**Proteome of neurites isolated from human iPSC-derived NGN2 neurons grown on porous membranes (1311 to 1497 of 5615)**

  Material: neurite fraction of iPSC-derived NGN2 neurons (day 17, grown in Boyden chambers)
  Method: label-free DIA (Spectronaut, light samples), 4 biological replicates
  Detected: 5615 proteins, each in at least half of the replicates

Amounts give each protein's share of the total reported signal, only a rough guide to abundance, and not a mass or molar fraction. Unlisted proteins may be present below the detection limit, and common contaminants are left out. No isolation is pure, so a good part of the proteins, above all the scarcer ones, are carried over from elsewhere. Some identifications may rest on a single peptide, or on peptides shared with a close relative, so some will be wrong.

{"gene": "KIF21B", "protein id": "O75037", "share (ppm)": 100, "detected in": "4/4"}
{"gene": "PPIP5K2", "protein id": "O43314", "share (ppm)": 100, "detected in": "4/4"}
{"gene": "SPAST", "protein id": "Q9UBP0", "share (ppm)": 100, "detected in": "4/4"}
{"gene": "USP32", "protein id": "Q8NFA0", "share (ppm)": 100, "detected in": "4/4"}
{"gene": "ABAT", "protein id": "P80404", "share (ppm)": 100, "detected in": "4/4"}
{"gene": "EXOC3", "protein id": "O60645", "share (ppm)": 100, "detected in": "4/4"}
{"gene": "CUTA", "protein id": "O60888", "share (ppm)": 100, "detected in": "4/4"}
{"gene": "KCND2", "protein id": "Q9NZV8", "share (ppm)": 100, "detected in": "4/4"}
{"gene": "PDS5A", "protein id": "Q29RF7", "share (ppm)": 100, "detected in": "4/4"}
{"gene": "TMEM63B", "protein id": "Q5T3F8", "share (ppm)": 100, "detected in": "4/4"}
{"gene": "DUSP3", "protein id": "P51452", "share (ppm)": 100, "detected in": "4/4"}
{"gene": "INPP4A", "protein id": "Q96PE3", "share (ppm)": 100, "detected in": "4/4"}
{"gene": "DGLUCY", "protein id": "Q7Z3D6", "share (ppm)": 99, "detected in": "4/4"}
{"gene": "CNTN5", "protein id": "O94779", "share (ppm)": 99, "detected in": "4/4"}
{"gene": "EXOC2", "protein id": "Q96KP1", "share (ppm)": 99, "detected in": "4/4"}
{"gene": "PI4KA", "protein id": "P42356", "share (ppm)": 99, "detected in": "4/4"}
{"gene": "PRR36", "protein id": "Q9H6K5", "share (ppm)": 99, "detected in": "4/4"}
{"gene": "GLIPR2", "protein id": "Q9H4G4", "share (ppm)": 99, "detected in": "4/4"}
{"gene": "BCR", "protein id": "P11274", "share (ppm)": 99, "detected in": "4/4"}
{"gene": "CDK5", "protein id": "Q00535", "share (ppm)": 99, "detected in": "4/4"}
{"gene": "CTPS2", "protein id": "Q9NRF8", "share (ppm)": 99, "detected in": "4/4"}
{"gene": "NUDC", "protein id": "Q9Y266", "share (ppm)": 99, "detected in": "4/4"}
{"gene": "CDC42EP4", "protein id": "Q9H3Q1", "share (ppm)": 98, "detected in": "4/4"}
{"gene": "TOP2B", "protein id": "Q02880", "share (ppm)": 98, "detected in": "4/4"}
{"gene": "CSNK1G3", "protein id": "Q9Y6M4", "share (ppm)": 98, "detected in": "4/4"}
{"gene": "ABI1", "protein id": "Q8IZP0", "share (ppm)": 98, "detected in": "4/4"}
{"gene": "PC", "protein id": "P11498", "share (ppm)": 98, "detected in": "4/4"}
{"gene": "EIF2B3", "protein id": "Q9NR50", "share (ppm)": 98, "detected in": "4/4"}
{"gene": "MRPS22", "protein id": "P82650", "share (ppm)": 98, "detected in": "4/4"}
{"gene": "HNRNPA2B1", "protein id": "P22626", "share (ppm)": 98, "detected in": "4/4"}
{"gene": "NDUFAF4", "protein id": "Q9P032", "share (ppm)": 98, "detected in": "4/4"}
{"gene": "HNRNPLL", "protein id": "Q8WVV9", "share (ppm)": 98, "detected in": "4/4"}
{"gene": "COPS2", "protein id": "P61201", "share (ppm)": 98, "detected in": "4/4"}
{"gene": "MT-ND2", "protein id": "P03891", "share (ppm)": 98, "detected in": "4/4"}
{"gene": "SPCS1", "protein id": "Q9Y6A9", "share (ppm)": 98, "detected in": "4/4"}
{"gene": "RHEB", "protein id": "Q15382", "share (ppm)": 98, "detected in": "4/4"}
{"gene": "RAB4A", "protein id": "P20338", "share (ppm)": 98, "detected in": "4/4"}
{"gene": "EPHA4", "protein id": "P54764", "share (ppm)": 98, "detected in": "4/4"}
{"gene": "PTPN9", "protein id": "P43378", "share (ppm)": 98, "detected in": "4/4"}
{"gene": "SDCBP", "protein id": "O00560", "share (ppm)": 97, "detected in": "4/4"}
{"gene": "NIPSNAP3A", "protein id": "Q9UFN0", "share (ppm)": 97, "detected in": "4/4"}
{"gene": "CD63", "protein id": "P08962", "share (ppm)": 97, "detected in": "4/4"}
{"gene": "DARS1", "protein id": "P14868", "share (ppm)": 97, "detected in": "4/4"}
{"gene": "COX6B1", "protein id": "P14854", "share (ppm)": 97, "detected in": "4/4"}
{"gene": "PSMB3", "protein id": "P49720", "share (ppm)": 97, "detected in": "4/4"}
{"gene": "PPM1H", "protein id": "Q9ULR3", "share (ppm)": 97, "detected in": "4/4"}
{"gene": "AP1S2", "protein id": "P56377", "share (ppm)": 97, "detected in": "4/4"}
{"gene": "PPP6R3", "protein id": "Q5H9R7", "share (ppm)": 97, "detected in": "4/4"}
{"gene": "CSNK1A1", "protein id": "P48729", "share (ppm)": 97, "detected in": "4/4"}
{"gene": "ARFGAP2", "protein id": "Q8N6H7", "share (ppm)": 96, "detected in": "4/4"}
{"gene": "TPT1", "protein id": "P13693", "share (ppm)": 96, "detected in": "4/4"}
{"gene": "ABHD12", "protein id": "Q8N2K0", "share (ppm)": 96, "detected in": "4/4"}
{"gene": "PALM", "protein id": "O75781", "share (ppm)": 96, "detected in": "4/4"}
{"gene": "PAK1", "protein id": "Q13153", "share (ppm)": 96, "detected in": "4/4"}
{"gene": "ARMCX1", "protein id": "Q9P291", "share (ppm)": 96, "detected in": "4/4"}
{"gene": "PYGL", "protein id": "P06737", "share (ppm)": 96, "detected in": "4/4"}
{"gene": "PSMD3", "protein id": "O43242", "share (ppm)": 96, "detected in": "4/4"}
{"gene": "PRPSAP1", "protein id": "Q14558", "share (ppm)": 96, "detected in": "4/4"}
{"gene": "CCDC50", "protein id": "Q8IVM0", "share (ppm)": 96, "detected in": "4/4"}
{"gene": "FKBP4", "protein id": "Q02790", "share (ppm)": 96, "detected in": "4/4"}
{"gene": "PGM3", "protein id": "O95394", "share (ppm)": 96, "detected in": "4/4"}
{"gene": "PTPRD", "protein id": "P23468", "share (ppm)": 96, "detected in": "4/4"}
{"gene": "TXNDC17", "protein id": "Q9BRA2", "share (ppm)": 96, "detected in": "4/4"}
{"gene": "STRN3", "protein id": "Q13033", "share (ppm)": 95, "detected in": "4/4"}
{"gene": "WDFY3", "protein id": "Q8IZQ1", "share (ppm)": 95, "detected in": "4/4"}
{"gene": "TMEM9B", "protein id": "Q9NQ34", "share (ppm)": 95, "detected in": "4/4"}
{"gene": "RABGAP1L", "protein id": "B7ZAP0", "share (ppm)": 95, "detected in": "4/4"}
{"gene": "VPS45", "protein id": "Q9NRW7", "share (ppm)": 95, "detected in": "4/4"}
{"gene": "PCDH1", "protein id": "Q08174", "share (ppm)": 95, "detected in": "4/4"}
{"gene": "USP24", "protein id": "Q9UPU5", "share (ppm)": 95, "detected in": "4/4"}
{"gene": "SIRT2", "protein id": "Q8IXJ6", "share (ppm)": 95, "detected in": "4/4"}
{"gene": "NAXE", "protein id": "Q8NCW5", "share (ppm)": 95, "detected in": "4/4"}
{"gene": "SEC31A", "protein id": "O94979", "share (ppm)": 95, "detected in": "4/4"}
{"gene": "RBKS", "protein id": "Q9H477", "share (ppm)": 95, "detected in": "4/4"}
{"gene": "TRIM32", "protein id": "Q13049", "share (ppm)": 95, "detected in": "4/4"}
{"gene": "EIF2S2", "protein id": "P20042", "share (ppm)": 95, "detected in": "4/4"}
{"gene": "PSMC5", "protein id": "P62195", "share (ppm)": 95, "detected in": "4/4"}
{"gene": "DUSP11", "protein id": "O75319", "share (ppm)": 95, "detected in": "2/4"}
{"gene": "LAMTOR3", "protein id": "Q9UHA4", "share (ppm)": 94, "detected in": "4/4"}
{"gene": "PPM1B", "protein id": "O75688", "share (ppm)": 94, "detected in": "4/4"}
{"gene": "EBP", "protein id": "Q15125", "share (ppm)": 94, "detected in": "4/4"}
{"gene": "RPL27", "protein id": "P61353", "share (ppm)": 94, "detected in": "4/4"}
{"gene": "ATP2A2", "protein id": "P16615", "share (ppm)": 94, "detected in": "4/4"}
{"gene": "TRMT10C", "protein id": "Q7L0Y3", "share (ppm)": 94, "detected in": "4/4"}
{"gene": "LRFN5", "protein id": "Q96NI6", "share (ppm)": 94, "detected in": "4/4"}
{"gene": "DLG4", "protein id": "P78352", "share (ppm)": 94, "detected in": "4/4"}
{"gene": "PRRT2", "protein id": "Q7Z6L0", "share (ppm)": 94, "detected in": "4/4"}
{"gene": "ADSS2", "protein id": "P30520", "share (ppm)": 94, "detected in": "4/4"}
{"gene": "HGS", "protein id": "O14964", "share (ppm)": 94, "detected in": "4/4"}
{"gene": "MARVELD1", "protein id": "Q9BSK0", "share (ppm)": 94, "detected in": "4/4"}
{"gene": "MSH2", "protein id": "P43246", "share (ppm)": 94, "detected in": "4/4"}
{"gene": "SELENOI", "protein id": "Q9C0D9", "share (ppm)": 93, "detected in": "4/4"}
{"gene": "CAMSAP1", "protein id": "Q5T5Y3", "share (ppm)": 93, "detected in": "4/4"}
{"gene": "RAP2C", "protein id": "Q9Y3L5", "share (ppm)": 93, "detected in": "4/4"}
{"gene": "SUOX", "protein id": "P51687", "share (ppm)": 93, "detected in": "4/4"}
{"gene": "MRPL55", "protein id": "Q7Z7F7", "share (ppm)": 93, "detected in": "4/4"}
{"gene": "PRKACA", "protein id": "P17612", "share (ppm)": 93, "detected in": "4/4"}
{"gene": "PRMT5", "protein id": "O14744", "share (ppm)": 93, "detected in": "4/4"}
{"gene": "PELO", "protein id": "Q9BRX2", "share (ppm)": 93, "detected in": "4/4"}
{"gene": "TFCP2", "protein id": "Q12800", "share (ppm)": 93, "detected in": "4/4"}
{"gene": "BAX", "protein id": "Q07812", "share (ppm)": 93, "detected in": "4/4"}
{"gene": "SPTBN2", "protein id": "O15020", "share (ppm)": 93, "detected in": "4/4"}
{"gene": "ECPAS", "protein id": "Q5VYK3", "share (ppm)": 93, "detected in": "4/4"}
{"gene": "ADGRL2", "protein id": "O95490", "share (ppm)": 93, "detected in": "4/4"}
{"gene": "TLN2", "protein id": "Q9Y4G6", "share (ppm)": 93, "detected in": "4/4"}
{"gene": "CALU", "protein id": "O43852", "share (ppm)": 93, "detected in": "4/4"}
{"gene": "AGAP1", "protein id": "Q9UPQ3", "share (ppm)": 93, "detected in": "4/4"}
{"gene": "PPP1R1A", "protein id": "Q13522", "share (ppm)": 93, "detected in": "4/4"}
{"gene": "MAP2K1", "protein id": "Q02750", "share (ppm)": 92, "detected in": "4/4"}
{"gene": "GRB2", "protein id": "P62993", "share (ppm)": 92, "detected in": "4/4"}
{"gene": "WASHC5", "protein id": "Q12768", "share (ppm)": 92, "detected in": "4/4"}
{"gene": "PKN1", "protein id": "Q16512", "share (ppm)": 92, "detected in": "4/4"}
{"gene": "EI24", "protein id": "O14681", "share (ppm)": 92, "detected in": "4/4"}
{"gene": "RPS9", "protein id": "P46781", "share (ppm)": 92, "detected in": "4/4"}
{"gene": "HNRNPD", "protein id": "Q14103", "share (ppm)": 92, "detected in": "4/4"}
{"gene": "OGA", "protein id": "O60502", "share (ppm)": 92, "detected in": "4/4"}
{"gene": "DIDO1", "protein id": "Q9BTC0", "share (ppm)": 92, "detected in": "4/4"}
{"gene": "TOM1L2", "protein id": "Q6ZVM7", "share (ppm)": 92, "detected in": "4/4"}
{"gene": "GYS1", "protein id": "P13807", "share (ppm)": 91, "detected in": "4/4"}
{"gene": "CHCHD1", "protein id": "Q96BP2", "share (ppm)": 91, "detected in": "4/4"}
{"gene": "HINT1", "protein id": "P49773", "share (ppm)": 91, "detected in": "4/4"}
{"gene": "COPB2", "protein id": "P35606", "share (ppm)": 91, "detected in": "4/4"}
{"gene": "MPDU1", "protein id": "O75352", "share (ppm)": 91, "detected in": "4/4"}
{"gene": "PTP4A2", "protein id": "Q12974", "share (ppm)": 91, "detected in": "4/4"}
{"gene": "VPS13D", "protein id": "Q5THJ4", "share (ppm)": 91, "detected in": "4/4"}
{"gene": "TRIM28", "protein id": "Q13263", "share (ppm)": 90, "detected in": "4/4"}
{"gene": "PDE6D", "protein id": "O43924", "share (ppm)": 90, "detected in": "4/4"}
{"gene": "SEZ6L2", "protein id": "Q6UXD5", "share (ppm)": 90, "detected in": "4/4"}
{"gene": "RABGEF1", "protein id": "Q9UJ41", "share (ppm)": 90, "detected in": "4/4"}
{"gene": "ACTR10", "protein id": "Q9NZ32", "share (ppm)": 90, "detected in": "4/4"}
{"gene": "PDP1", "protein id": "Q9P0J1", "share (ppm)": 90, "detected in": "4/4"}
{"gene": "ACAA2", "protein id": "P42765", "share (ppm)": 90, "detected in": "4/4"}
{"gene": "GADD45GIP1", "protein id": "Q8TAE8", "share (ppm)": 90, "detected in": "4/4"}
{"gene": "NME1", "protein id": "P15531", "share (ppm)": 90, "detected in": "4/4"}
{"gene": "FSD1L", "protein id": "Q9BXM9", "share (ppm)": 90, "detected in": "4/4"}
{"gene": "ACAD9", "protein id": "Q9H845", "share (ppm)": 90, "detected in": "4/4"}
{"gene": "TRAPPC2L", "protein id": "Q9UL33", "share (ppm)": 90, "detected in": "4/4"}
{"gene": "PABPC4", "protein id": "Q13310", "share (ppm)": 90, "detected in": "4/4"}
{"gene": "SULT4A1", "protein id": "Q9BR01", "share (ppm)": 90, "detected in": "4/4"}
{"gene": "AHCYL2", "protein id": "Q96HN2", "share (ppm)": 90, "detected in": "4/4"}
{"gene": "SLC1A4", "protein id": "P43007", "share (ppm)": 90, "detected in": "4/4"}
{"gene": "BDH1", "protein id": "Q02338", "share (ppm)": 89, "detected in": "4/4"}
{"gene": "ROCK2", "protein id": "O75116", "share (ppm)": 89, "detected in": "4/4"}
{"gene": "VPS33A", "protein id": "Q96AX1", "share (ppm)": 89, "detected in": "4/4"}
{"gene": "PGAM5", "protein id": "Q96HS1", "share (ppm)": 89, "detected in": "4/4"}
{"gene": "BCLAF1", "protein id": "Q9NYF8", "share (ppm)": 89, "detected in": "4/4"}
{"gene": "PLGRKT", "protein id": "Q9HBL7", "share (ppm)": 89, "detected in": "4/4"}
{"gene": "IGLON5", "protein id": "A6NGN9", "share (ppm)": 89, "detected in": "4/4"}
{"gene": "SNX1", "protein id": "Q13596", "share (ppm)": 89, "detected in": "4/4"}
{"gene": "NDUFB7", "protein id": "P17568", "share (ppm)": 89, "detected in": "4/4"}
{"gene": "MAPK8IP3", "protein id": "Q9UPT6", "share (ppm)": 89, "detected in": "4/4"}
{"gene": "PTK2", "protein id": "Q05397", "share (ppm)": 89, "detected in": "4/4"}
{"gene": "RALGAPB", "protein id": "Q86X10", "share (ppm)": 89, "detected in": "4/4"}
{"gene": "ARCN1", "protein id": "P48444", "share (ppm)": 89, "detected in": "4/4"}
{"gene": "HDGFL3", "protein id": "Q9Y3E1", "share (ppm)": 88, "detected in": "4/4"}
{"gene": "TFG", "protein id": "Q92734", "share (ppm)": 88, "detected in": "4/4"}
{"gene": "MROH2B", "protein id": "Q7Z745", "share (ppm)": 88, "detected in": "4/4"}
{"gene": "SEPTIN10", "protein id": "Q9P0V9", "share (ppm)": 88, "detected in": "4/4"}
{"gene": "MTRES1", "protein id": "Q9P0P8", "share (ppm)": 88, "detected in": "4/4"}
{"gene": "RPL21", "protein id": "P46778", "share (ppm)": 88, "detected in": "4/4"}
{"gene": "INTS1", "protein id": "Q8N201", "share (ppm)": 88, "detected in": "4/4"}
{"gene": "ACOT9", "protein id": "Q9Y305", "share (ppm)": 88, "detected in": "4/4"}
{"gene": "NDUFA5", "protein id": "Q16718", "share (ppm)": 88, "detected in": "4/4"}
{"gene": "FLAD1", "protein id": "Q8NFF5", "share (ppm)": 88, "detected in": "4/4"}
{"gene": "RPL26", "protein id": "P61254", "share (ppm)": 88, "detected in": "4/4"}
{"gene": "PHYHIPL", "protein id": "Q96FC7", "share (ppm)": 88, "detected in": "4/4"}
{"gene": "ACP2", "protein id": "P11117", "share (ppm)": 87, "detected in": "4/4"}
{"gene": "PTP4A1", "protein id": "Q93096", "share (ppm)": 87, "detected in": "4/4"}
{"gene": "SRGAP1", "protein id": "Q7Z6B7", "share (ppm)": 87, "detected in": "4/4"}
{"gene": "VPS26A", "protein id": "O75436", "share (ppm)": 87, "detected in": "4/4"}
{"gene": "CA4", "protein id": "P22748", "share (ppm)": 87, "detected in": "4/4"}
{"gene": "CSNK1E", "protein id": "P49674", "share (ppm)": 87, "detected in": "4/4"}
{"gene": "RAD23A", "protein id": "P54725", "share (ppm)": 87, "detected in": "4/4"}
{"gene": "DLGAP4", "protein id": "Q9Y2H0", "share (ppm)": 87, "detected in": "4/4"}
{"gene": "CLTA", "protein id": "P09496", "share (ppm)": 87, "detected in": "4/4"}
{"gene": "FNTA", "protein id": "P49354", "share (ppm)": 87, "detected in": "4/4"}
{"gene": "PTCD3", "protein id": "Q96EY7", "share (ppm)": 87, "detected in": "4/4"}
{"gene": "TTN", "protein id": "Q8WZ42", "share (ppm)": 87, "detected in": "4/4"}
{"gene": "ATG3", "protein id": "Q9NT62", "share (ppm)": 87, "detected in": "4/4"}
{"gene": "PRPS1", "protein id": "P60891", "share (ppm)": 87, "detected in": "4/4"}
{"gene": "ERO1A", "protein id": "Q96HE7", "share (ppm)": 87, "detected in": "4/4"}
{"gene": "RECQL", "protein id": "P46063", "share (ppm)": 87, "detected in": "4/4"}
{"gene": "DST", "protein id": "Q03001", "share (ppm)": 86, "detected in": "4/4"}
{"gene": "PMPCB", "protein id": "O75439", "share (ppm)": 86, "detected in": "4/4"}
{"gene": "CUL4B", "protein id": "Q13620", "share (ppm)": 86, "detected in": "4/4"}
{"gene": "CBFB", "protein id": "Q13951", "share (ppm)": 86, "detected in": "4/4"}
{"gene": "MAGI3", "protein id": "Q5TCQ9", "share (ppm)": 86, "detected in": "4/4"}